## Proteome of human NCI-H660 neuroendocrine prostate cancer cells (DMSO vehicle) (1 to 295 of 9451)

NCI-H660 is a neuroendocrine prostate cancer cell line that lacks androgen receptor signalling and expresses FOXA2. The cells were treated with the DMSO vehicle for 48 hours as a control for a compound aimed at FOXA1/FOXA2. Whole-cell lysates were analysed by data-independent acquisition mass spectrometry.

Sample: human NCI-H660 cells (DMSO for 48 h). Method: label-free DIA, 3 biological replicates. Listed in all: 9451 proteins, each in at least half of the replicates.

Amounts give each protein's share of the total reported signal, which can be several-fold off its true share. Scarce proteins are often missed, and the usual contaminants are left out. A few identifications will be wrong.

1. H1-4 Histone H1.4	7500 ppm
2. PPIA Peptidyl-prolyl cis-trans isomerase A	5700 ppm
3. MACROH2A1 Core histone macro-H2A.1	4700 ppm
4. H4C1 Histone H4	4500 ppm
5. H2BC12/H2BC4 Histone H2B type 1-K	4400 ppm
6. PARP1 Poly [ADP-ribose] polymerase 1	4300 ppm
7. H1-5 Histone H1.5	4200 ppm
8. TUBA1C Tubulin alpha-1C chain	3800 ppm
9. PCBP2 Poly(rC)-binding protein 2	3600 ppm
10. TUBB4B Tubulin beta-4B chain	3500 ppm
11. ATP5F1B ATP synthase F(1) complex subunit beta, mitochondrial	3400 ppm
12. HNRNPU Heterogeneous nuclear ribonucleoprotein U	3400 ppm
13. DDX39B Spliceosome RNA helicase DDX39B	3300 ppm
14. SLC25A5 ADP/ATP translocase 2	3200 ppm
15. TUBB Tubulin beta chain	3100 ppm
16. PSAP Prosaposin	3100 ppm
17. HMGB3 High mobility group protein B3	3000 ppm
18. PFN1 Profilin-1	3000 ppm
19. PGK1 Phosphoglycerate kinase 1	2900 ppm
20. TUBB3 Tubulin beta-3 chain	2800 ppm
21. RPS9 Small ribosomal subunit protein uS4	2700 ppm
22. HNRNPA1 Heterogeneous nuclear ribonucleoprotein A1	2600 ppm
23. PRDX5 Peroxiredoxin-5, mitochondrial	2600 ppm
24. TUFM Elongation factor Tu, mitochondrial	2500 ppm
25. CANX Calnexin	2500 ppm
26. HSPB1 Heat shock protein beta-1	2500 ppm
27. MATR3 Matrin-3	2400 ppm
28. RPS27A Ubiquitin-ribosomal protein eS31 fusion protein	2400 ppm
29. ATP5MF ATP synthase F(0) complex subunit f, mitochondrial	2400 ppm
30. HSPD1 60 kDa heat shock protein, mitochondrial	2300 ppm
31. ENO1 Alpha-enolase	2300 ppm
32. RPS18 Small ribosomal subunit protein uS13	2300 ppm
33. YWHAZ 14-3-3 protein zeta/delta	2300 ppm
34. ACTB Actin, cytoplasmic 1	2300 ppm
35. MDH2 Malate dehydrogenase, mitochondrial	2200 ppm
36. SNRPE Small nuclear ribonucleoprotein E	2200 ppm
37. YWHAE 14-3-3 protein epsilon	2200 ppm
38. NARS1 Asparagine--tRNA ligase, cytoplasmic	2200 ppm
39. TKT Transketolase	2100 ppm
40. HSPA8 Heat shock cognate 71 kDa protein	2100 ppm
41. HSP90B1 Endoplasmin	2100 ppm
42. HSPA9 Stress-70 protein, mitochondrial	2100 ppm
43. ATP1B1 Sodium/potassium-transporting ATPase subunit beta-1	2000 ppm
44. DHX9 ATP-dependent RNA helicase A	2000 ppm
45. ATP5PO ATP synthase peripheral stalk subunit OSCP, mitochondrial	2000 ppm
46. HNRNPD Heterogeneous nuclear ribonucleoprotein D0	2000 ppm
47. SLC25A3 Solute carrier family 25 member 3	2000 ppm
48. RPL27A Large ribosomal subunit protein uL15	2000 ppm
49. IDH2 Isocitrate dehydrogenase [NADP], mitochondrial	1900 ppm
50. HP1BP3 Heterochromatin protein 1-binding protein 3	1900 ppm
51. GAPDH Glyceraldehyde-3-phosphate dehydrogenase	1900 ppm
52. RPS6 Small ribosomal subunit protein eS6	1900 ppm
53. PKM Pyruvate kinase PKM	1900 ppm
54. HSPA5 Endoplasmic reticulum chaperone BiP	1800 ppm
55. TUBB2A Tubulin beta-2A chain	1800 ppm
56. RPS3A Small ribosomal subunit protein eS1	1800 ppm
57. KRT18 Keratin, type I cytoskeletal 18	1800 ppm
58. RPL4 Large ribosomal subunit protein uL4	1800 ppm
59. ATP5F1A ATP synthase F(1) complex subunit alpha, mitochondrial	1800 ppm
60. P4HB Protein disulfide-isomerase	1800 ppm
61. UCHL1 Ubiquitin carboxyl-terminal hydrolase isozyme L1	1800 ppm
62. H2AC4/H2AC25/H2AC6 Histone H2A type 1-B/E	1700 ppm
63. RPS3 Small ribosomal subunit protein uS3	1700 ppm
64. H3-7 Histone H3-7	1700 ppm
65. HNRNPA2B1 Heterogeneous nuclear ribonucleoproteins A2/B1	1700 ppm
66. TMPO Lamina-associated polypeptide 2, isoform alpha	1600 ppm
67. MT-CO2 Cytochrome c oxidase subunit 2	1600 ppm
68. CBX5 Chromobox protein homolog 5	1600 ppm
69. PA2G4 Proliferation-associated protein 2G4	1600 ppm
70. PRKDC DNA-dependent protein kinase catalytic subunit	1600 ppm
71. TUBA4A Tubulin alpha-4A chain	1600 ppm
72. ATP5MG ATP synthase F(0) complex subunit g, mitochondrial	1600 ppm
73. HNRNPM Heterogeneous nuclear ribonucleoprotein M	1600 ppm
74. RPS13 Small ribosomal subunit protein uS15	1600 ppm
75. AK1 Adenylate kinase isoenzyme 1	1600 ppm
76. AHCY Adenosylhomocysteinase	1500 ppm
77. PRKCSH Glucosidase 2 subunit beta	1500 ppm
78. CSE1L Exportin-2	1500 ppm
79. HSP90AB4P Putative heat shock protein HSP 90-beta 4	1500 ppm
80. DLST Dihydrolipoyllysine-residue succinyltransferase component of 2-oxoglutarate dehydrogenase complex, mitochondrial	1500 ppm
81. RPL13 Large ribosomal subunit protein eL13	1500 ppm
82. HSP90AB1 Heat shock protein HSP 90-beta	1500 ppm
83. FAU Ubiquitin-like FUBI-ribosomal protein eS30 fusion protein	1500 ppm
84. STOML2 Stomatin-like protein 2, mitochondrial	1500 ppm
85. CLTC Clathrin heavy chain 1	1500 ppm
86. RPL18 Large ribosomal subunit protein eL18	1500 ppm
87. STMN1 Stathmin	1500 ppm
88. HSPA1A/HSPA1B Heat shock 70 kDa protein 1A	1500 ppm
89. HNRNPUL2 Heterogeneous nuclear ribonucleoprotein U-like protein 2	1500 ppm
90. HNRNPH1 Heterogeneous nuclear ribonucleoprotein H	1400 ppm
91. DDX6 Probable ATP-dependent RNA helicase DDX6	1400 ppm
92. KRT8 Keratin, type II cytoskeletal 8	1400 ppm
93. KPNB1 Importin subunit beta-1	1400 ppm
94. PRPF19 Pre-mRNA-processing factor 19	1400 ppm
95. DARS1 Aspartate--tRNA ligase, cytoplasmic	1400 ppm
96. RPLP1 Large ribosomal subunit protein P1	1400 ppm
97. RDX Radixin	1400 ppm
98. HSP90AA1 Heat shock protein HSP 90-alpha	1400 ppm
99. RPS10 Small ribosomal subunit protein eS10	1400 ppm
100. PABPC1 Polyadenylate-binding protein 1	1400 ppm
101. ANXA5 Annexin A5	1400 ppm
102. RPS14 Small ribosomal subunit protein uS11	1400 ppm
103. SNRPD3 Small nuclear ribonucleoprotein Sm D3	1400 ppm
104. RPL24 Large ribosomal subunit protein eL24	1400 ppm
105. U2AF2 Splicing factor U2AF 65 kDa subunit	1400 ppm
106. H2AC21 Histone H2A type 2-B	1400 ppm
107. STRBP Spermatid perinuclear RNA-binding protein	1300 ppm
108. NAP1L1 Nucleosome assembly protein 1-like 1	1300 ppm
109. SDHA Succinate dehydrogenase [ubiquinone] flavoprotein subunit, mitochondrial	1300 ppm
110. RPS5 Small ribosomal subunit protein uS7	1300 ppm
111. RPL14 Large ribosomal subunit protein eL14	1300 ppm
112. RPL15 Large ribosomal subunit protein eL15	1300 ppm
113. CMPK1 UMP-CMP kinase	1300 ppm
114. RPL7A Large ribosomal subunit protein eL8	1300 ppm
115. HADH Hydroxyacyl-coenzyme A dehydrogenase, mitochondrial	1300 ppm
116. TRIM28 Transcription intermediary factor 1-beta	1300 ppm
117. NDUFA13 NADH dehydrogenase [ubiquinone] 1 alpha subcomplex subunit 13	1300 ppm
118. PRDX6 Peroxiredoxin-6	1300 ppm
119. SFPQ Splicing factor, proline- and glutamine-rich	1300 ppm
120. RCC1 Regulator of chromosome condensation	1300 ppm
121. RPS4X Small ribosomal subunit protein eS4, X isoform	1300 ppm
122. HNRNPK Heterogeneous nuclear ribonucleoprotein K	1300 ppm
123. HYOU1 Hypoxia up-regulated protein 1	1300 ppm
124. PRDX2 Peroxiredoxin-2	1200 ppm
125. RACK1 Small ribosomal subunit protein RACK1	1200 ppm
126. ALDH1A1 Aldehyde dehydrogenase 1A1	1200 ppm
127. NDRG1 Protein NDRG1	1200 ppm
128. RAB1B Ras-related protein Rab-1B	1200 ppm
129. ATP5PB ATP synthase peripheral stalk subunit b, mitochondrial	1200 ppm
130. RPL30 Large ribosomal subunit protein eL30	1200 ppm
131. GPI Glucose-6-phosphate isomerase	1200 ppm
132. RAB15 Ras-related protein Rab-15	1200 ppm
133. GSN Gelsolin	1200 ppm
134. SHMT2 Serine hydroxymethyltransferase, mitochondrial	1200 ppm
135. SURF4 Surfeit locus protein 4	1200 ppm
136. EIF4A1 Eukaryotic initiation factor 4A-I	1200 ppm
137. PHGDH D-3-phosphoglycerate dehydrogenase	1200 ppm
138. VDAC2 Non-selective voltage-gated ion channel VDAC2	1200 ppm
139. RAB2A Ras-related protein Rab-2A	1200 ppm
140. ERP29 Endoplasmic reticulum resident protein 29	1200 ppm
141. RPL18A Large ribosomal subunit protein eL20	1200 ppm
142. TXN Thioredoxin	1200 ppm
143. GANAB Neutral alpha-glucosidase AB	1200 ppm
144. ABCD3 ATP-binding cassette sub-family D member 3	1200 ppm
145. RPSA Small ribosomal subunit protein uS2	1100 ppm
146. HSD17B10 3-hydroxyacyl-CoA dehydrogenase type-2	1100 ppm
147. RAN GTP-binding nuclear protein Ran	1100 ppm
148. DYNC1H1 Cytoplasmic dynein 1 heavy chain 1	1100 ppm
149. DDX5 Probable ATP-dependent RNA helicase DDX5	1100 ppm
150. SLC25A11 Mitochondrial 2-oxoglutarate/malate carrier protein	1100 ppm
151. ACTN4 Alpha-actinin-4	1100 ppm
152. EEF2 Elongation factor 2	1100 ppm
153. RPS15A Small ribosomal subunit protein uS8	1100 ppm
154. ACADVL Very long-chain specific acyl-CoA dehydrogenase, mitochondrial	1100 ppm
155. CAPZA1 F-actin-capping protein subunit alpha-1	1100 ppm
156. WDR1 WD repeat-containing protein 1	1100 ppm
157. PHB2 Prohibitin-2	1100 ppm
158. APEX1 DNA repair nuclease/redox regulator APEX1	1100 ppm
159. SYNCRIP Heterogeneous nuclear ribonucleoprotein Q	1100 ppm
160. CKB Creatine kinase B-type	1100 ppm
161. TCP1 T-complex protein 1 subunit alpha	1100 ppm
162. CFL1 Cofilin-1	1100 ppm
163. PCBP1 Poly(rC)-binding protein 1	1100 ppm
164. EEF1A1 Elongation factor 1-alpha 1	1100 ppm
165. VCP Transitional endoplasmic reticulum ATPase	1100 ppm
166. RPS25 Small ribosomal subunit protein eS25	1000 ppm
167. RPS16 Small ribosomal subunit protein uS9	1000 ppm
168. PGRMC1 Membrane-associated progesterone receptor component 1	1000 ppm
169. RPL22 Large ribosomal subunit protein eL22	1000 ppm
170. DDOST Dolichyl-diphosphooligosaccharide--protein glycosyltransferase 48 kDa subunit	1000 ppm
171. RAB14 Ras-related protein Rab-14	1000 ppm
172. TPI1 Triosephosphate isomerase	1000 ppm
173. LRPPRC Leucine-rich PPR motif-containing protein, mitochondrial	1000 ppm
174. SEC23B Protein transport protein Sec23B	1000 ppm
175. HNRNPAB Heterogeneous nuclear ribonucleoprotein A/B	1000 ppm
176. MCM5 DNA replication licensing factor MCM5	1000 ppm
177. NDUFA9 NADH dehydrogenase [ubiquinone] 1 alpha subcomplex subunit 9, mitochondrial	990 ppm
178. RPS7 Small ribosomal subunit protein eS7	990 ppm
179. RBBP4 Histone-binding protein RBBP4	990 ppm
180. PRDX3 Thioredoxin-dependent peroxide reductase, mitochondrial	990 ppm
181. ANXA7 Annexin A7	990 ppm
182. CALR Calreticulin	990 ppm
183. MDH1 Malate dehydrogenase, cytoplasmic	990 ppm
184. APMAP Adipocyte plasma membrane-associated protein	980 ppm
185. HNRNPL Heterogeneous nuclear ribonucleoprotein L	980 ppm
186. KHDRBS1 KH domain-containing, RNA-binding, signal transduction-associated protein 1	980 ppm
187. RPS8 Small ribosomal subunit protein eS8	980 ppm
188. RPS23 Small ribosomal subunit protein uS12	980 ppm
189. AIMP2 Aminoacyl tRNA synthase complex-interacting multifunctional protein 2	980 ppm
190. MGST2 Microsomal glutathione S-transferase 2	970 ppm
191. RPS11 Small ribosomal subunit protein uS17	960 ppm
192. PGAM1 Phosphoglycerate mutase 1	960 ppm
193. KHSRP Far upstream element-binding protein 2	950 ppm
194. AARS1 Alanine--tRNA ligase, cytoplasmic	950 ppm
195. GARS1 Glycine--tRNA ligase	950 ppm
196. CRIP2 Cysteine-rich protein 2	950 ppm
197. LRRC59 Leucine-rich repeat-containing protein 59	940 ppm
198. ETFA Electron transfer flavoprotein subunit alpha, mitochondrial	940 ppm
199. RPS21 Small ribosomal subunit protein eS21	930 ppm
200. RPL11 Large ribosomal subunit protein uL5	930 ppm
201. PRDX1 Peroxiredoxin-1	930 ppm
202. SUPT16H FACT complex subunit SPT16	930 ppm
203. UQCRFS1 Cytochrome b-c1 complex subunit Rieske, mitochondrial	920 ppm
204. PTGES3 Prostaglandin E synthase 3	920 ppm
205. ATP1A1 Sodium/potassium-transporting ATPase subunit alpha-1	920 ppm
206. NNT NAD(P) transhydrogenase, mitochondrial	920 ppm
207. SND1 Staphylococcal nuclease domain-containing protein 1	920 ppm
208. RHOA Transforming protein RhoA	910 ppm
209. RPN2 Dolichyl-diphosphooligosaccharide--protein glycosyltransferase subunit 2	910 ppm
210. CS Citrate synthase, mitochondrial	910 ppm
211. ACAT1 Acetyl-CoA acetyltransferase, mitochondrial	910 ppm
212. MCM2 DNA replication licensing factor MCM2	900 ppm
213. DLAT Dihydrolipoyllysine-residue acetyltransferase component of pyruvate dehydrogenase complex, mitochondrial	900 ppm
214. DYNLL1 Dynein light chain 1, cytoplasmic	900 ppm
215. AKR1A1 Aldo-keto reductase family 1 member A1	900 ppm
216. HMGB1 High mobility group protein B1	880 ppm
217. STIP1 Stress-induced-phosphoprotein 1	880 ppm
218. RPL7 Large ribosomal subunit protein uL30	880 ppm
219. HNRNPH2 Heterogeneous nuclear ribonucleoprotein H2	880 ppm
220. ALDOA Fructose-bisphosphate aldolase A	880 ppm
221. DARS2 Aspartate--tRNA ligase, mitochondrial	870 ppm
222. RPL6 Large ribosomal subunit protein eL6	860 ppm
223. IARS1 Isoleucine--tRNA ligase, cytoplasmic	860 ppm
224. VDAC1 Non-selective voltage-gated ion channel VDAC1	860 ppm
225. SLC3A2 Amino acid transporter heavy chain SLC3A2	860 ppm
226. CPNE3 Copine-3	860 ppm
227. HMGB2 High mobility group protein B2	860 ppm
228. CAND1 Cullin-associated NEDD8-dissociated protein 1	860 ppm
229. DECR1 2,4-dienoyl-CoA reductase [(3E)-enoyl-CoA-producing], mitochondrial	850 ppm
230. ILF3 Interleukin enhancer-binding factor 3	850 ppm
231. DDX39A ATP-dependent RNA helicase DDX39A	850 ppm
232. COTL1 Coactosin-like protein	840 ppm
233. HNRNPR Heterogeneous nuclear ribonucleoprotein R	840 ppm
234. ARF1 ADP-ribosylation factor 1	840 ppm
235. GPX4 Phospholipid hydroperoxide glutathione peroxidase GPX4	840 ppm
236. PDIA3 Protein disulfide-isomerase A3	830 ppm
237. LMNB1 Lamin-B1	830 ppm
238. HINT2 Adenosine 5'-monophosphoramidase HINT2	830 ppm
239. XRCC5 X-ray repair cross-complementing protein 5	820 ppm
240. RBBP7 Histone-binding protein RBBP7	820 ppm
241. H1-10 Histone H1.10	820 ppm
242. PDCD6 Programmed cell death protein 6	820 ppm
243. PPP2R1A Serine/threonine-protein phosphatase 2A 65 kDa regulatory subunit A alpha isoform	820 ppm
244. LONP1 Lon protease homolog, mitochondrial	810 ppm
245. NONO Non-POU domain-containing octamer-binding protein	810 ppm
246. YWHAB 14-3-3 protein beta/alpha	800 ppm
247. EPCAM Epithelial cell adhesion molecule	800 ppm
248. HSPA6 Heat shock 70 kDa protein 6	790 ppm
249. RPN1 Dolichyl-diphosphooligosaccharide--protein glycosyltransferase subunit 1	790 ppm
250. CCT7 T-complex protein 1 subunit eta	780 ppm
251. HNRNPA3 Heterogeneous nuclear ribonucleoprotein A3	780 ppm
252. RPS19 Small ribosomal subunit protein eS19	780 ppm
253. RFC5 Replication factor C subunit 5	780 ppm
254. IPO5 Importin-5	770 ppm
255. LARS1 Leucine--tRNA ligase, cytoplasmic	770 ppm
256. TM9SF3 Transmembrane 9 superfamily member 3	770 ppm
257. SDHB Succinate dehydrogenase [ubiquinone] iron-sulfur subunit, mitochondrial	760 ppm
258. ESYT1 Extended synaptotagmin-1	760 ppm
259. SET Protein SET	760 ppm
260. PPA2 Inorganic pyrophosphatase 2, mitochondrial	760 ppm
261. ATP5PD ATP synthase peripheral stalk subunit d, mitochondrial	760 ppm
262. RAB7A Ras-related protein Rab-7a	760 ppm
263. HDAC2 Histone deacetylase 2	760 ppm
264. MARS1 Methionine--tRNA ligase, cytoplasmic	760 ppm
265. NAP1L4 Nucleosome assembly protein 1-like 4	760 ppm
266. DSTN Destrin	760 ppm
267. TUBB2B Tubulin beta-2B chain	760 ppm
268. MSH2 DNA mismatch repair protein Msh2	750 ppm
269. RPS12 Small ribosomal subunit protein eS12	750 ppm
270. CLIC1 Chloride intracellular channel protein 1	750 ppm
271. RPL37A Large ribosomal subunit protein eL43	740 ppm
272. PGD 6-phosphogluconate dehydrogenase, decarboxylating	730 ppm
273. PTBP1 Polypyrimidine tract-binding protein 1	730 ppm
274. RPS2 Small ribosomal subunit protein uS5	730 ppm
275. RPL27 Large ribosomal subunit protein eL27	730 ppm
276. NPTX1 Neuronal pentraxin-1	730 ppm
277. CRABP2 Cellular retinoic acid-binding protein 2	720 ppm
278. GNB2 Guanine nucleotide-binding protein G(I)/G(S)/G(T) subunit beta-2	720 ppm
279. H2BC26 Histone H2B type 3-B	720 ppm
280. OLA1 Obg-like ATPase 1	710 ppm
281. NIBAN1 Protein Niban 1	710 ppm
282. HNRNPC Heterogeneous nuclear ribonucleoproteins C1/C2	710 ppm
283. HSD17B12 Very-long-chain 3-oxoacyl-CoA reductase	710 ppm
284. OAT Ornithine aminotransferase, mitochondrial	710 ppm
285. TFAM Transcription factor A, mitochondrial	710 ppm
286. MTHFD1 C-1-tetrahydrofolate synthase, cytoplasmic	710 ppm
287. PSME2 Proteasome activator complex subunit 2	710 ppm
288. RPL23A Large ribosomal subunit protein uL23	710 ppm
289. VBP1 Prefoldin subunit 3	700 ppm
290. EEF1G Elongation factor 1-gamma	700 ppm
291. XRCC6 X-ray repair cross-complementing protein 6	700 ppm
292. RPL5 Large ribosomal subunit protein uL18	700 ppm
293. MCM3 DNA replication licensing factor MCM3	690 ppm
294. UBE2V2 Ubiquitin-conjugating enzyme E2 variant 2	690 ppm
295. SEC24C Protein transport protein Sec24C	690 ppm

Histones, including linker histones H1.4 and H1.5 and macroH2A.1, rank among the most abundant proteins, together with PARP1 and HMGB3. This is consistent with small cells that have a high nuclear-to-cytoplasmic ratio. The neuronal tubulin beta-3 is also prominent, in keeping with a neuroendocrine phenotype.